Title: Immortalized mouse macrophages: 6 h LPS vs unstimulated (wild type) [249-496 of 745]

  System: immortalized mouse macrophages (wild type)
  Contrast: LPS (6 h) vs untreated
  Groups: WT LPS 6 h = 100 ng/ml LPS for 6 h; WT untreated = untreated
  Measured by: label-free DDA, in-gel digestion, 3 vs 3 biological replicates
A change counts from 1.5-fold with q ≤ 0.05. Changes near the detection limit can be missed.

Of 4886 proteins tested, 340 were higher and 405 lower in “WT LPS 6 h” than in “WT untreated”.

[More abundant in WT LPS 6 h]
gene	fold	replicates_agreeing
Lrrc25	2.5×	3/3
Ddx50	2.4×	3/3
Crat	2.4×	3/3
Rigi	2.4×	3/3
Znf207	2.4×	3/3
Ca13	2.4×	3/3
Tle3	2.4×	3/3
Rpl35	2.4×	3/3
Cdk12	2.4×	3/3
Recql4	2.4×	3/3
Eif1ad	2.3×	3/3
Ppp4r2	2.3×	3/3
Ubl4a	2.3×	3/3
Ascc3	2.3×	3/3
Esf1	2.3×	3/3
Ankle2	2.3×	3/3
Ndufab1	2.3×	3/3
Max	2.3×	3/3
Wapl	2.3×	3/3
Ikzf1	2.3×	3/3
Mafg	2.2×	3/3
Phf5a	2.2×	3/3
Adar	2.2×	3/3
Pik3ap1	2.2×	3/3
Tomm20	2.2×	3/3
Brd2	2.2×	3/3
Rpl24	2.2×	3/3
Nufip2	2.2×	3/3
Fxyd5	2.2×	3/3
Gtf2h2	2.2×	3/3
Cdkn2aipnl	2.2×	3/3
Polr2f	2.2×	3/3
Rwdd4	2.2×	3/3
Rprd1a	2.2×	3/3
Add3	2.2×	3/3
Znrd2	2.2×	3/3
Tmem176b	2.1×	3/3
Znfx1	2.1×	3/3
Mark2	2.1×	3/3
Zcrb1	2.1×	3/3
Wbp2	2.1×	3/3
Vamp8	2.1×	3/3
Map4	2.1×	3/3
Nol7	2.1×	3/3
Nit1	2.1×	3/3
Slc38a2	2.1×	3/3
Lamp1	2.1×	3/3
Cdv3	2.1×	3/3
Denr	2.1×	3/3
Bcat1	2.1×	3/3
Rftn1	2.1×	3/3
Setd1a	2.1×	3/3
Mrpl11	2.1×	3/3
Sde2	2.1×	3/3
Ccdc12	2.1×	3/3
Tfe3	2×	3/3
Naa20	2×	3/3
Rps26	2×	3/3
Gnl3l	2×	3/3
Morf4l2	2×	3/3
Golga4	2×	3/3
Rpl23a	2×	3/3
Ftl1	2×	3/3
Champ1	2×	3/3
Dmxl2	2×	3/3
Rnf114	2×	3/3
Tnfaip2	2×	3/3
Cmpk2	1.9×	3/3
Ehbp1l1	1.9×	3/3
Yrdc	1.9×	3/3
Mrpl12	1.9×	3/3
Pdap1	1.9×	3/3
Zc3h18	1.9×	3/3
Exosc6	1.9×	3/3
Nmd3	1.9×	3/3
Otud4	1.9×	3/3
Usp15	1.9×	3/3
Ttc1	1.9×	3/3
Adnp	1.9×	3/3
Znf326	1.9×	3/3
Plekha2	1.9×	3/3
Pigu	1.9×	3/3
Dus3l	1.9×	3/3
Aip	1.9×	3/3
Ndufaf1	1.9×	3/3
Naa15	1.8×	3/3
Rpl29	1.8×	3/3
Mtmr3	1.8×	3/3
Zeb2	1.8×	3/3
Junb	1.8×	3/3
Nanp	1.8×	3/3
Pfdn2	1.8×	3/3
Hypk	1.8×	3/3
Baz1a	1.8×	3/3
Ubr5	1.8×	3/3
Lilrb4a	1.8×	3/3
Vrk2	1.8×	3/3
Pdcd5	1.8×	3/3
Smcr8	1.8×	3/3
Mipep	1.8×	3/3
Rpl19	1.8×	3/3
Ubl7	1.8×	3/3
Srrm1	1.8×	3/3
Smarce1	1.8×	3/3
Nop16	1.8×	3/3
Smad4	1.8×	3/3
Wdr73	1.8×	3/3
Romo1	1.8×	3/3
Lims1	1.8×	3/3
Ccdc137	1.8×	3/3
Lin7c	1.8×	3/3
Srfbp1	1.7×	3/3
Hmgb2	1.7×	3/3
Mrpl47	1.7×	3/3
Ccdc86	1.7×	3/3
Gtf2e1	1.7×	3/3
Scaf4	1.7×	3/3
Clip1	1.7×	3/3
Ebna1bp2	1.7×	3/3
Creb1	1.7×	3/3
Ldlr	1.7×	3/3
Bsg	1.7×	3/3
Gk	1.7×	3/3

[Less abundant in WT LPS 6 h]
symbol	fold	replicates_agreeing
Oma1	2.4×	3/3
Txndc5	2.4×	3/3
Anks1a	2.4×	3/3
Pes1	2.4×	3/3
Mycbp2	2.4×	3/3
Irf5	2.4×	3/3
Ninj1	2.4×	3/3
Vat1	2.4×	3/3
Rock2	2.4×	3/3
Fcgr3	2.3×	3/3
Colec12	2.3×	3/3
Setd6	2.3×	3/3
Otud7b	2.3×	3/3
Txnrd2	2.3×	3/3
Ints15	2.3×	3/3
Epn1	2.3×	3/3
Inpp1	2.3×	3/3
Mkln1	2.3×	3/3
Acadl	2.3×	3/3
Gstp1	2.2×	3/3
Myo1f	2.2×	3/3
Acox1	2.2×	3/3
Thtpa	2.2×	3/3
Polr1f	2.2×	3/3
Selenbp1	2.2×	3/3
Glb1	2.2×	3/3
Rbm28	2.2×	3/3
Amdhd2	2.2×	3/3
Pcca	2.2×	3/3
Acsf2	2.2×	3/3
C1qa	2.2×	3/3
Cyfip2	2.2×	3/3
Pcyox1l	2.2×	3/3
Pxk	2.2×	3/3
S100a10	2.2×	3/3
Arhgap45	2.2×	3/3
Echdc1	2.2×	3/3
Kif22	2.2×	3/3
Vps39	2.2×	3/3
Cdan1	2.2×	3/3
Isoc2a	2.2×	3/3
Ctsd	2.1×	3/3
Surf4	2.1×	3/3
Pfkm	2.1×	3/3
Mcm3ap	2.1×	3/3
Ak1	2.1×	3/3
Pde6d	2.1×	3/3
Rabl6	2.1×	3/3
Arl1	2.1×	3/3
Ccndbp1	2.1×	3/3
Ctdp1	2.1×	3/3
Man1b1	2.1×	3/3
Etfdh	2.1×	3/3
Atg5	2.1×	3/3
Nceh1	2.1×	3/3
Mtnd4	2.1×	3/3
Eef2kmt	2.1×	3/3
Nme1	2.1×	3/3
Gsn	2.1×	3/3
Mpi	2.1×	3/3
Vdac3	2.1×	3/3
Actc1	2.1×	3/3
Sel1l	2.1×	3/3
Lgals3	2.1×	3/3
Rab31	2.1×	3/3
P2rx7	2.1×	3/3
Serpinb8	2.1×	3/3
Tmlhe	2×	3/3
Anxa4	2×	3/3
Atad2	2×	3/3
Nfam1	2×	3/3
Mtch1	2×	3/3
Aldoc	2×	3/3
Pex3	2×	3/3
Gpnmb	2×	3/3
Gstz1	2×	3/3
Acadsb	2×	3/3
Cog2	2×	3/3
Mmut	2×	3/3
Tgm2	2×	3/3
Atp1a3	2×	3/3
Actn1	2×	3/3
Toe1	2×	3/3
Pnpo	2×	3/3
Gpam	2×	3/3
Dhrs1	2×	3/3
Pycard	2×	3/3
Nudt19	2×	3/3
Akr1b8	2×	3/3
Esd	2×	3/3
Nrp1	2×	3/3
P4ha2	2×	3/3
Ctss	2×	3/3
Gys1	2×	3/3
Plin3	2×	3/3
Klc2	2×	3/3
Pla2g15	2×	3/3
Hsd17b10	2×	3/3
Camk1d	2×	3/3
Capns1	2×	3/3
Htra2	2×	3/3
Themis2	2×	3/3
Fam111a	2×	3/3
Pcyox1	1.9×	3/3
Cep55	1.9×	3/3
Bphl	1.9×	3/3
Abl2	1.9×	3/3
Hnrnph2	1.9×	3/3
Srbd1	1.9×	3/3
Rap2b	1.9×	3/3
Ndufb11	1.9×	3/3
Apool	1.9×	3/3
Gclm	1.9×	3/3
Tubgcp4	1.9×	3/3
Flad1	1.9×	3/3
Cnot10	1.9×	3/3
Ptgr1	1.9×	3/3
Capn2	1.9×	3/3
Tnpo2	1.9×	3/3
Man2b1	1.9×	3/3
Gstm1	1.9×	3/3
Znf598	1.9×	3/3
Lman2l	1.9×	3/3
Arfgef1	1.9×	3/3
Naxe	1.9×	3/3